# CYP72A7 (Cytochrome P450), Arabidopsis thaliana

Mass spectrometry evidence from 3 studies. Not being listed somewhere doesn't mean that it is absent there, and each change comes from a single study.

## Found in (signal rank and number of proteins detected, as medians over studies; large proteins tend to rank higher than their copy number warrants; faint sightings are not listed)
• root [rank 2700 of 4800 (1 study)]
• seed [rank 5100 of 7800 (1 study)]

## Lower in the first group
• seeds of Arabidopsis thaliana accession Cvi-0 vs seeds of Arabidopsis thaliana accession Col-0 | Cvi-0 vs Col-0, imbibed seeds, polysomal fraction | 2.9x (n=3)